Title: RAS protein activator like 2 (SYNGAP1) in Gallus gallus

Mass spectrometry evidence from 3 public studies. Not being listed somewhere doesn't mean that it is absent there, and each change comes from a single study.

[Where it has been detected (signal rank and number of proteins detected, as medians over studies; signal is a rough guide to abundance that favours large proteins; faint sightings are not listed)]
• bursa of Fabricius (Gallus gallus with Reticuloendotheliosis virus) — rank 2300 of 5600 (1 study)
• brain — rank 2600 of 6300 (1 study)
• chondrogenic micromass culture — rank 4100 of 5900 (1 study)

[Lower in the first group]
• chondrogenic micromass cultures from chicken embryonic limb bud chondroprogenitor cells; day 6 vs day 1 of chondrogenic culture: 2.1x (n=3)